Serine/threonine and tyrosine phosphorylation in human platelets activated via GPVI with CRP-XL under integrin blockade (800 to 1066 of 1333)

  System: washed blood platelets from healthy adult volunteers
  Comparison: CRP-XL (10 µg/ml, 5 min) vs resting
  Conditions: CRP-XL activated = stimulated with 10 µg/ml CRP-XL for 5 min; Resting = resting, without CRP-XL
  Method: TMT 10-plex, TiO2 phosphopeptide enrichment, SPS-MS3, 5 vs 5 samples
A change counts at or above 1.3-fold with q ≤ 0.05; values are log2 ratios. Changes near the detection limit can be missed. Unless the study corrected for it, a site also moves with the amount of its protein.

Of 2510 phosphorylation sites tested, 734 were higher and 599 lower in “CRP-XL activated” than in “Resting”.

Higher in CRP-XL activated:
  VAPB S160 (Vesicle-associated membrane protein-associated protein B/C) [O95292] | +1.0, q=0.001
  EIF4B S495 (Eukaryotic translation initiation factor 4B) [P23588] | +1.0, q=0.002
  UBA6 T34 (Ubiquitin-like modifier-activating enzyme 6) [A0AVT1] | +1.0, q=0.0008
  EXOC1 S491 (Exocyst complex component 1) [Q9NV70] | +1.0, q=0.007
  MAP1A S2018 (Microtubule-associated protein 1A) [P78559] | +1.0, q=0.002
  DIP2B S258 (Disco-interacting protein 2 homolog B) [Q9P265] | +1.0, q=0.0006
  FYCO1 S342 (FYVE and coiled-coil domain-containing protein 1) [Q9BQS8] | +1.0, q=0.0007
  SPN S355 (Leukosialin) [P16150] | +1.0, q=0.002
  MFSD2B S12 (Sphingosine-1-phosphate transporter MFSD2B) [A6NFX1] | +1.0, q=0.0002
  TNS1 S963 (Tensin-1) [Q9HBL0] | +1.0, q=0.01
  VSIR S248 (V-type immunoglobulin domain-containing suppressor of T-cell activation) [Q9H7M9] | +1.0, q=0.001
  PTPN12 T81 (Tyrosine-protein phosphatase non-receptor type 12) [Q05209] | +1.0, q=0.0007
  MYO9B S1325 (Unconventional myosin-IXb) [Q13459] | +1.0, q=0.03
  NCK1 S85 (SH2/SH3 adapter protein NCK1) [P16333] | +1.0, q=0.0006
  MTMR14 S626 (Phosphatidylinositol-3,5-bisphosphate 3-phosphatase MTMR14) [Q8NCE2] | +1.0, q=0.002
  WASHC2C S478 (WASH complex subunit 2C) [Q9Y4E1] | +1.0, q=0.004
  AFAP1 S548 (Actin filament-associated protein 1) [Q8N556] | +1.0, q=0.0004
  NEXN S428 (Nexilin) [Q0ZGT2] | +1.0, q=0.001
  UBE2O S839 ((E3-independent) E2 ubiquitin-conjugating enzyme) [Q9C0C9] | +1.0, q=0.003
  STX7 S147 (Syntaxin-7) [O15400] | +1.0, q=0.0003
  PTAFR T322 (Platelet-activating factor receptor) [P25105] | +1.0, q=0.0004
  ESYT1 T959 (Extended synaptotagmin-1) [Q9BSJ8] | +1.0, q=0.0004
  WNK1 S2270 (Serine/threonine-protein kinase WNK1) [Q9H4A3] | +1.0, q=0.0004
  BIN2 S369 (Bridging integrator 2) [Q9UBW5] | +1.0, q=0.0002
  PAK2 T134 (Serine/threonine-protein kinase PAK 2) [Q13177] | +1.0, q=0.002
  ARHGEF12 T333 (Rho guanine nucleotide exchange factor 12) [Q9NZN5] | +1.0, q=0.0005
  MYH9 T1151 (Myosin-9) [P35579] | +1.0, q=0.0004
  STK10 T952 (Serine/threonine-protein kinase 10) [O94804] | +1.0, q=0.008
  IRS2 S679 (Insulin receptor substrate 2) [Q9Y4H2] | +1.0, q=0.002
  CDK17 S146 (Cyclin-dependent kinase 17) [Q00537] | +1.0, q=0.005
  TSC22D4 S279 (TSC22 domain family protein 4) [Q9Y3Q8] | +1.0, q=0.0007
  PAK4 S181 (Serine/threonine-protein kinase PAK 4) [O96013] | +1.0, q=0.002
  LAMTOR1 S63 (Ragulator complex protein LAMTOR1) [Q6IAA8] | +1.0, q=0.004
  ARK2N S145 (Protein ARK2N) [Q96B23] | +1.0, q=0.0003
  TJP2 S913 (Tight junction protein 2) [Q9UDY2] | +1.0, q=0.002
  BIN2 S462 (Bridging integrator 2) [Q9UBW5] | +1.0, q=0.0006
  CARMIL1 S880 (F-actin-uncapping protein LRRC16A) [Q5VZK9] | +1.0, q=0.0003
  ARHGEF17 S420 (Rho guanine nucleotide exchange factor 17) [Q96PE2] | +1.0, q=0.007
  TC2N S182 (Tandem C2 domains nuclear protein) [Q8N9U0] | +1.0, q=0.0004
  RIN3 S872 (Ras and Rab interactor 3) [Q8TB24] | +0.9, q=0.006
  MYLK S1760 (Myosin light chain kinase, smooth muscle) [Q15746] | +0.9, q=0.002
  VAMP4 S17 (Vesicle-associated membrane protein 4) [O75379] | +0.9, q=0.0007
  TRAFD1 S409 (TRAF-type zinc finger domain-containing protein 1) [O14545] | +0.9, q=0.002
  MAP4K2 S328 (Mitogen-activated protein kinase kinase kinase kinase 2) [Q12851] | +0.9, q=0.002
  PLEC S4670 (Plectin) [Q15149] | +0.9, q=0.02
  PDLIM1 S90 (PDZ and LIM domain protein 1) [O00151] | +0.9, q=0.0002
  SLAIN2 S88 (SLAIN motif-containing protein 2) [Q9P270] | +0.9, q=0.01
  RAPGEF2 Y500 (Rap guanine nucleotide exchange factor 2) [Q9Y4G8] | +0.9, q=0.001
  HYCC2 S521 (Hyccin 2) [Q8IXS8] | +0.9, q=0.02
  UBE2O S836 ((E3-independent) E2 ubiquitin-conjugating enzyme) [Q9C0C9] | +0.9, q=0.0009
  RAD23B T155 (UV excision repair protein RAD23 homolog B) [P54727] | +0.9, q=0.0001
  CHMP2A S203 (Charged multivesicular body protein 2a) [O43633] | +0.9, q=0.002
  IRAK3 S110 (Interleukin-1 receptor-associated kinase 3) [Q9Y616] | +0.9, q=0.0003
  SYK S319 (Tyrosine-protein kinase SYK) [P43405] | +0.9, q=0.005
  UFD1 S209 (Ubiquitin recognition factor in ER-associated degradation protein 1) [Q92890] | +0.9, q=0.0007
  ARHGEF7 S694 (Rho guanine nucleotide exchange factor 7) [Q14155] | +0.9, q=0.001
  ADD3 S647 (Gamma-adducin) [Q9UEY8] | +0.9, q=0.002
  LRBA S1203 (Lipopolysaccharide-responsive and beige-like anchor protein) [P50851] | +0.9, q=0.01
  TDRP S41 (Testis development-related protein) [Q86YL5] | +0.9, q=0.01
  WASHC2A S1114 (WASH complex subunit 2A) [Q641Q2] | +0.9, q=0.0004
  DMTN S372 (Dematin) [Q08495] | +0.9, q=0.0001
  DOK2 Y299 (Docking protein 2) [O60496] | +0.9, q=0.0009
  NCK2 Y110 (Cytoplasmic protein NCK2) [O43639] | +0.9, q=0.0002
  SEPTIN6 T418 (Septin-6) [Q14141] | +0.9, q=0.0002
  RGS18 S49 (Regulator of G-protein signaling 18) [Q9NS28] | +0.9, q=0.004
  VASP S258 (Vasodilator-stimulated phosphoprotein) [P50552] | +0.9, q=0.002
  CLIC1 S146 (Chloride intracellular channel protein 1) [O00299] | +0.9, q=0.0002
  CBX3 S93 (Chromobox protein homolog 3) [Q13185] | +0.9, q=0.0006
  MYO9B S1354 (Unconventional myosin-IXb) [Q13459] | +0.9, q=0.005
  ARHGEF2 T679 (Rho guanine nucleotide exchange factor 2) [Q92974] | +0.9, q=0.001
  CRACD S102 (Capping protein-inhibiting regulator of actin dynamics) [Q6ZU35] | +0.9, q=0.03
  SRC S70 (Proto-oncogene tyrosine-protein kinase Src) [P12931] | +0.9, q=0.0002
  RAPGEF2 S1487 (Rap guanine nucleotide exchange factor 2) [Q9Y4G8] | +0.9, q=0.002
  CALD1 S73 (Caldesmon) [Q05682] | +0.9, q=0.0002
  GIT1 S592 (ARF GTPase-activating protein GIT1) [Q9Y2X7] | +0.9, q=0.0001
  SLC9A9 T615 (Sodium/hydrogen exchanger 9) [Q8IVB4] | +0.9, q=0.0003
  CLDN3 S209 (Claudin-3) [O15551] | +0.9, q=0.003
  DENND4C T1324 (DENN domain-containing protein 4C) [Q5VZ89] | +0.9, q=0.001
  P2RX1 T398 (P2X purinoceptor 1) [P51575] | +0.9, q=0.001
  TNS1 S619 (Tensin-1) [Q9HBL0] | +0.9, q=0.01
  ZFAND2B T185 (AN1-type zinc finger protein 2B) [Q8WV99] | +0.9, q=0.002
  ASAP1 S839 (Arf-GAP with SH3 domain, ANK repeat and PH domain-containing protein 1) [Q9ULH1] | +0.9, q=0.0009
  LYST S1509 (Lysosomal-trafficking regulator) [Q99698] | +0.9, q=0.002
  MICAL3 S1310 ([F-actin]-monooxygenase MICAL3) [Q7RTP6] | +0.9, q=0.004
  RASGRP2 S587 (RAS guanyl-releasing protein 2) [Q7LDG7] | +0.9, q=0.003
  IRS2 S1185 (Insulin receptor substrate 2) [Q9Y4H2] | +0.9, q=0.0004
  WNK1 S2372 (Serine/threonine-protein kinase WNK1) [Q9H4A3] | +0.9, q=0.003
  TUT7 S132 (Terminal uridylyltransferase 7) [Q5VYS8] | +0.9, q=0.0009
  DOCK5 T1800 (Dedicator of cytokinesis protein 5) [Q9H7D0] | +0.9, q=0.008
  FKBP15 T1203 (FK506-binding protein 15) [Q5T1M5] | +0.8, q=0.003
  TMEM94 S797 (Transmembrane protein 94) [Q12767] | +0.8, q=0.03
  PAK4 S148 (Serine/threonine-protein kinase PAK 4) [O96013] | +0.8, q=0.001
  ESAM S359 (Endothelial cell-selective adhesion molecule) [Q96AP7] | +0.8, q=0.003
  DYNC1LI1 S207 (Cytoplasmic dynein 1 light intermediate chain 1) [Q9Y6G9] | +0.8, q=0.0002
  CDK16 S64 (Cyclin-dependent kinase 16) [Q00536] | +0.8, q=0.0005
  CEP170 S446 (Centrosomal protein of 170 kDa) [Q5SW79] | +0.8, q=0.006
  HYCC1 S415 (Hyccin) [Q9BYI3] | +0.8, q=0.001
  MAP4K5 Y401 (Mitogen-activated protein kinase kinase kinase kinase 5) [Q9Y4K4] | +0.8, q=0.0009
  ITPKB S46 (Inositol-trisphosphate 3-kinase B) [P27987] | +0.8, q=0.009
  HNRNPH1 S104 (Heterogeneous nuclear ribonucleoprotein H) [P31943] | +0.8, q=0.003
  CRTC2 T462 (CREB-regulated transcription coactivator 2) [Q53ET0] | +0.8, q=0.003
  BIN2 S395 (Bridging integrator 2) [Q9UBW5] | +0.8, q=0.002
  ARHGAP4 S930 (Rho GTPase-activating protein 4) [P98171] | +0.8, q=0.0005
  MAP1A T504 (Microtubule-associated protein 1A) [P78559] | +0.8, q=0.0004
  DBNL S275 (Drebrin-like protein) [Q9UJU6] | +0.8, q=0.0003
  CDC23 T596 (Cell division cycle protein 23 homolog) [Q9UJX2] | +0.8, q=0.009
  RAB11FIP3 S102 (Rab11 family-interacting protein 3) [O75154] | +0.8, q=0.002
  TMEM163 S12 (Transmembrane protein 163) [Q8TC26] | +0.8, q=0.002
  RHBDF2 S313 (Inactive rhomboid protein 2) [Q6PJF5] | +0.8, q=0.009
  MICAL3 S1794 ([F-actin]-monooxygenase MICAL3) [Q7RTP6] | +0.8, q=0.004
  CSNK1A1 T321 (Casein kinase I isoform alpha) [P48729] | +0.8, q=0.0009
  RAB3GAP2 T42 (Rab3 GTPase-activating protein non-catalytic subunit) [Q9H2M9] | +0.8, q=0.04
  DDX3X S606 (ATP-dependent RNA helicase DDX3X) [O00571] | +0.8, q=0.01
  MBP S141 (Myelin basic protein) [P02686] | +0.8, q=0.001
  SNX9 S121 (Sorting nexin-9) [Q9Y5X1] | +0.8, q=0.002
  TBC1D5 S541 (TBC1 domain family member 5) [Q92609] | +0.8, q=0.0002
  ARRB1 T370 (Beta-arrestin-1) [P49407] | +0.8, q=0.005
  LRBA S968 (Lipopolysaccharide-responsive and beige-like anchor protein) [P50851] | +0.8, q=0.0004
  TEX2 S295 (Testis-expressed protein 2) [Q8IWB9] | +0.8, q=0.006
  CALM1 Y100 (Calmodulin-1) [P0DP23] | +0.8, q=0.003
  ANKIB1 S891 (Ankyrin repeat and IBR domain-containing protein 1) [Q9P2G1] | +0.8, q=0.009
  MYO5A S1652 (Unconventional myosin-Va) [Q9Y4I1] | +0.8, q=0.001
  SPECC1L S834 (Cytospin-A) [Q69YQ0] | +0.8, q=0.0003
  TPCN1 S795 (Two pore channel protein 1) [Q9ULQ1] | +0.8, q=0.02
  GYS1 S727 (Glycogen [starch] synthase, muscle) [P13807] | +0.8, q=0.02
  CASS4 S118 (Cas scaffolding protein family member 4) [Q9NQ75] | +0.8, q=0.0004
  MYO9B S717 (Unconventional myosin-IXb) [Q13459] | +0.8, q=0.0007
  DOCK10 S1292 (Dedicator of cytokinesis protein 10) [Q96BY6] | +0.8, q=0.002
  TRAF7 S108 (E3 ubiquitin-protein ligase TRAF7) [Q6Q0C0] | +0.8, q=0.001
  EPS15 S681 (Epidermal growth factor receptor substrate 15) [P42566] | +0.8, q=0.04
  SCAMP2 S319 (Secretory carrier-associated membrane protein 2) [O15127] | +0.8, q=0.003
  DOK1 S269 (Docking protein 1) [Q99704] | +0.8, q=0.006
  PTAFR T326 (Platelet-activating factor receptor) [P25105] | +0.8, q=0.004

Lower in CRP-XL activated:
  ABLIM1 S706 (Actin-binding LIM protein 1) [O14639] | -0.5, q=0.003
  STX7 S205 (Syntaxin-7) [O15400] | -0.5, q=0.03
  ISCA1 S73 (Iron-sulfur cluster assembly 1 homolog, mitochondrial) [Q9BUE6] | -0.5, q=0.002
  WASHC2C S539 (WASH complex subunit 2C) [Q9Y4E1] | -0.5, q=0.004
  BLTP1 S3894 (Bridge-like lipid transfer protein family member 1) [Q2LD37] | -0.5, q=0.001
  SLC9A1 S785 (Sodium/hydrogen exchanger 1) [P19634] | -0.5, q=0.0009
  DOCK5 S1869 (Dedicator of cytokinesis protein 5) [Q9H7D0] | -0.5, q=0.005
  SKI S480 (Ski oncogene) [P12755] | -0.5, q=0.005
  TGFB1I1 S194 (Transforming growth factor beta-1-induced transcript 1 protein) [O43294] | -0.5, q=0.004
  TJP2 Y1157 (Tight junction protein 2) [Q9UDY2] | -0.5, q=0.001
  DENND2C S445 (DENN domain-containing protein 2C) [Q68D51] | -0.5, q=0.02
  LRRFIP1 S768 (Leucine-rich repeat flightless-interacting protein 1) [Q32MZ4] | -0.5, q=0.003
  STK11 S31 (Serine/threonine-protein kinase STK11) [Q15831] | -0.5, q=0.01
  MAP1B S1378 (Microtubule-associated protein 1B) [P46821] | -0.5, q=0.003
  PFDN4 S125 (Prefoldin subunit 4) [Q9NQP4] | -0.5, q=0.006
  SERINC3 S383 (Serine incorporator 3) [Q13530] | -0.5, q=0.007
  SPECC1 S216 (Cytospin-B) [Q5M775] | -0.5, q=0.03
  RAB8A S181 (Ras-related protein Rab-8A) [P61006] | -0.5, q=0.003
  TMSB4X S44 (Thymosin beta-4) [P62328] | -0.5, q=0.001
  HSP90AA1 S263 (Heat shock protein HSP 90-alpha) [P07900] | -0.5, q=0.04
  PECAM1 T711 (Platelet endothelial cell adhesion molecule) [P16284] | -0.5, q=0.008
  ACAP2 S378 (Arf-GAP with coiled-coil, ANK repeat and PH domain-containing protein 2) [Q15057] | -0.5, q=0.004
  REPS2 S463 (RalBP1-associated Eps domain-containing protein 2) [Q8NFH8] | -0.5, q=0.003
  MEGF8 T1588 (Multiple epidermal growth factor-like domains protein 8) [Q7Z7M0] | -0.5, q=0.02
  PRKAR2A S78 (cAMP-dependent protein kinase type II-alpha regulatory subunit) [P13861] | -0.5, q=0.001
  CHMP3 S200 (Charged multivesicular body protein 3) [Q9Y3E7] | -0.5, q=0.004
  MACF1 S2006 (Microtubule-actin cross-linking factor 1, isoforms 1/2/3/4/5) [Q9UPN3] | -0.5, q=0.002
  TNK2 Y284 (Activated CDC42 kinase 1) [Q07912] | -0.5, q=0.02
  ABI1 S183 (Abl interactor 1) [Q8IZP0] | -0.5, q=0.0009
  PEAR1 S1029 (Platelet endothelial aggregation receptor 1) [Q5VY43] | -0.5, q=0.01
  TTC7B S678 (Tetratricopeptide repeat protein 7B) [Q86TV6] | -0.5, q=0.0008
  LRRFIP2 S309 (Leucine-rich repeat flightless-interacting protein 2) [Q9Y608] | -0.5, q=0.001
  FAM117A S213 (Protein FAM117A) [Q9C073] | -0.5, q=0.008
  LAT S213 (Linker for activation of T-cells family member 1) [O43561] | -0.5, q=0.007
  MAP2K2 T25 (Dual specificity mitogen-activated protein kinase kinase 2) [P36507] | -0.5, q=0.001
  SPTAN1 S1217 (Spectrin alpha chain, non-erythrocytic 1) [Q13813] | -0.5, q=0.04
  STX1A S14 (Syntaxin-1A) [Q16623] | -0.5, q=0.003
  TJP2 S1067 (Tight junction protein 2) [Q9UDY2] | -0.5, q=0.006
  PKP4 S337 (Plakophilin-4) [Q99569] | -0.5, q=0.003
  SKIC2 S256 (Superkiller complex protein 2) [Q15477] | -0.5, q=0.0007
  SYNRG S932 (Synergin gamma) [Q9UMZ2] | -0.5, q=0.01
  EHD1 S355 (EH domain-containing protein 1) [Q9H4M9] | -0.5, q=0.01
  SAMD14 S108 (Sterile alpha motif domain-containing protein 14) [Q8IZD0] | -0.5, q=0.004
  STRN3 S229 (Striatin-3) [Q13033] | -0.5, q=0.001
  FHOD1 S573 (FH1/FH2 domain-containing protein 1) [Q9Y613] | -0.5, q=0.002
  NEXN T172 (Nexilin) [Q0ZGT2] | -0.5, q=0.001
  PRKCA T501 (Protein kinase C alpha type) [P17252] | -0.5, q=0.03
  CAVIN2 S27 (Caveolae-associated protein 2) [O95810] | -0.5, q=0.007
  SH3BP5L S362 (SH3 domain-binding protein 5-like) [Q7L8J4] | -0.5, q=0.002
  USP24 S2047 (Ubiquitin carboxyl-terminal hydrolase 24) [Q9UPU5] | -0.5, q=0.003
  MYO9B S1992 (Unconventional myosin-IXb) [Q13459] | -0.5, q=0.002
  TUBA4A S439 (Tubulin alpha-4A chain) [P68366] | -0.5, q=0.03
  BLTP1 S2755 (Bridge-like lipid transfer protein family member 1) [Q2LD37] | -0.5, q=0.001
  MYO9B S1267 (Unconventional myosin-IXb) [Q13459] | -0.5, q=0.002
  MOGS S363 (Mannosyl-oligosaccharide glucosidase) [Q13724] | -0.5, q=0.005
  EIF4ENIF1 S751 (Eukaryotic translation initiation factor 4E transporter) [Q9NRA8] | -0.5, q=0.002
  RETREG2 S281 (Reticulophagy regulator 2) [Q8NC44] | -0.5, q=0.003
  PKM S202 (Pyruvate kinase PKM) [P14618] | -0.5, q=0.005
  VAMP4 S30 (Vesicle-associated membrane protein 4) [O75379] | -0.5, q=0.001
  IGFBP1 S194 (Insulin-like growth factor-binding protein 1) [P08833] | -0.5, q=0.006
  VPS4A S97 (Vacuolar protein sorting-associated protein 4A) [Q9UN37] | -0.5, q=0.04
  TTLL12 S16 (Tubulin--tyrosine ligase-like protein 12) [Q14166] | -0.5, q=0.05
  SPECC1 S810 (Cytospin-B) [Q5M775] | -0.5, q=0.002
  ARMCX3 S61 (Armadillo repeat-containing X-linked protein 3) [Q9UH62] | -0.5, q=0.001
  ABI2 S183 (Abl interactor 2) [Q9NYB9] | -0.5, q=0.001
  DBN1 S381 (Drebrin) [Q16643] | -0.5, q=0.003
  AXIN1 S77 (Axin-1) [O15169] | -0.5, q=0.003
  G3BP2 S225 (Ras GTPase-activating protein-binding protein 2) [Q9UN86] | -0.5, q=0.008
  GP1BA S651 (Platelet glycoprotein Ib alpha chain) [P07359] | -0.5, q=0.01
  AKT1 S129 (RAC-alpha serine/threonine-protein kinase) [P31749] | -0.4, q=0.001
  IGDCC4 Y664 (Immunoglobulin superfamily DCC subclass member 4) [Q8TDY8] | -0.4, q=0.008
  HECTD4 T2080 (Probable E3 ubiquitin-protein ligase HECTD4) [Q9Y4D8] | -0.4, q=0.001
  RTN4 T188 (Reticulon-4) [Q9NQC3] | -0.4, q=0.003
  TJP2 S430 (Tight junction protein 2) [Q9UDY2] | -0.4, q=0.01
  RAP1GAP2 S56 (Rap1 GTPase-activating protein 2) [Q684P5] | -0.4, q=0.04
  CBL S452 (E3 ubiquitin-protein ligase CBL) [P22681] | -0.4, q=0.008
  TBC1D10B S678 (TBC1 domain family member 10B) [Q4KMP7] | -0.4, q=0.006
  MAP7D1 S112 (MAP7 domain-containing protein 1) [Q3KQU3] | -0.4, q=0.005
  CANX S583 (Calnexin) [P27824] | -0.4, q=0.001
  KPNA3 S60 (Importin subunit alpha-4) [O00505] | -0.4, q=0.02
  MAP1S T638 (Microtubule-associated protein 1S) [Q66K74] | -0.4, q=0.002
  NEXN T370 (Nexilin) [Q0ZGT2] | -0.4, q=0.003
  HDGF S165 (Hepatoma-derived growth factor) [P51858] | -0.4, q=0.002
  FERMT3 S15 (Fermitin family homolog 3) [Q86UX7] | -0.4, q=0.002
  TMEM40 S137 (Transmembrane protein 40) [Q8WWA1] | -0.4, q=0.002
  NLRX1 S973 (NLR family member X1) [Q86UT6] | -0.4, q=0.006
  PPIP5K2 S38 (Inositol hexakisphosphate and diphosphoinositol-pentakisphosphate kinase 2) [O43314] | -0.4, q=0.001
  KNG1 S275 (Kininogen-1) [P01042] | -0.4, q=0.004
  GTPBP1 S12 (GTP-binding protein 1) [O00178] | -0.4, q=0.008
  TMEM63B S113 (Mechanosensitive cation channel TMEM63B) [Q5T3F8] | -0.4, q=0.002
  PTPN7 S44 (Tyrosine-protein phosphatase non-receptor type 7) [P35236] | -0.4, q=0.003
  EBAG9 S36 (Receptor-binding cancer antigen expressed on SiSo cells) [O00559] | -0.4, q=0.002
  PPBP Y58 (Platelet basic protein) [P02775] | -0.4, q=0.003
  FHDC1 Y649 (FH2 domain-containing protein 1) [Q9C0D6] | -0.4, q=0.002
  ALS2 S1464 (Alsin) [Q96Q42] | -0.4, q=0.03
  NCK2 S316 (Cytoplasmic protein NCK2) [O43639] | -0.4, q=0.004
  ACAP2 S384 (Arf-GAP with coiled-coil, ANK repeat and PH domain-containing protein 2) [Q15057] | -0.4, q=0.003
  USP47 S933 (Ubiquitin carboxyl-terminal hydrolase 47) [Q96K76] | -0.4, q=0.002
  HUWE1 S1907 (E3 ubiquitin-protein ligase HUWE1) [Q7Z6Z7] | -0.4, q=0.001
  PDZD2 T1099 (PDZ domain-containing protein 2) [O15018] | -0.4, q=0.01
  AXIN1 S75 (Axin-1) [O15169] | -0.4, q=0.007
  PLEKHO2 T311 (Pleckstrin homology domain-containing family O member 2) [Q8TD55] | -0.4, q=0.002
  GIT2 S415 (ARF GTPase-activating protein GIT2) [Q14161] | -0.4, q=0.03
  PRICKLE2 S695 (Prickle-like protein 2) [Q7Z3G6] | -0.4, q=0.02
  NUCKS1 S19 (Nuclear ubiquitous casein and cyclin-dependent kinase substrate 1) [Q9H1E3] | -0.4, q=0.004
  PABIR1 S143 (PPP2R1A-PPP2R2A-interacting phosphatase regulator 1) [Q96E09] | -0.4, q=0.005
  SNX17 S331 (Sorting nexin-17) [Q15036] | -0.4, q=0.002
  PGRMC1 S57 (Membrane-associated progesterone receptor component 1) [O00264] | -0.4, q=0.003
  TMOD3 S25 (Tropomodulin-3) [Q9NYL9] | -0.4, q=0.004
  FGA S297 (Fibrinogen alpha chain) [P02671] | -0.4, q=0.02
  PDPK1 T245 (3-phosphoinositide-dependent protein kinase 1) [O15530] | -0.4, q=0.001
  NCKIPSD T180 (NCK-interacting protein with SH3 domain) [Q9NZQ3] | -0.4, q=0.003
  RNF139 T663 (E3 ubiquitin-protein ligase RNF139) [Q8WU17] | -0.4, q=0.03
  DENND4C S1798 (DENN domain-containing protein 4C) [Q5VZ89] | -0.4, q=0.002
  MYO18A S1998 (Unconventional myosin-XVIIIa) [Q92614] | -0.4, q=0.03
  SNX16 S286 (Sorting nexin-16) [P57768] | -0.4, q=0.01
  FBXW5 S284 (F-box/WD repeat-containing protein 5) [Q969U6] | -0.4, q=0.002
  FAM174C S117 (Protein FAM174C) [Q9BVV8] | -0.4, q=0.02
  NEXN S160 (Nexilin) [Q0ZGT2] | -0.4, q=0.002
  ANAPC4 S777 (Anaphase-promoting complex subunit 4) [Q9UJX5] | -0.4, q=0.009
  CDS2 S23 (Phosphatidate cytidylyltransferase 2) [O95674] | -0.4, q=0.008
  CYLD S399 (Ubiquitin carboxyl-terminal hydrolase CYLD) [Q9NQC7] | -0.4, q=0.003
  ABCC1 S930 (Multidrug resistance-associated protein 1) [P33527] | -0.4, q=0.003
  FGD3 S56 (FYVE, RhoGEF and PH domain-containing protein 3) [Q5JSP0] | -0.4, q=0.04
  PARP4 T101 (Protein mono-ADP-ribosyltransferase PARP4) [Q9UKK3] | -0.4, q=0.003
  WDR44 S561 (WD repeat-containing protein 44) [Q5JSH3] | -0.4, q=0.003
  TBC1D10B S22 (TBC1 domain family member 10B) [Q4KMP7] | -0.4, q=0.007
  PKM S37 (Pyruvate kinase PKM) [P14618] | -0.4, q=0.01
  RILP S314 (Rab-interacting lysosomal protein) [Q96NA2] | -0.4, q=0.005
  CCNYL1 S344 (Cyclin-Y-like protein 1) [Q8N7R7] | -0.4, q=0.002
  PRKACA S339 (cAMP-dependent protein kinase catalytic subunit alpha) [P17612] | -0.4, q=0.001
  MPHOSPH8 S51 (M-phase phosphoprotein 8) [Q99549] | -0.4, q=0.02
  EIF5B S164 (Eukaryotic translation initiation factor 5B) [O60841] | -0.4, q=0.002
  SEC16A S891 (Protein transport protein Sec16A) [O15027] | -0.4, q=0.004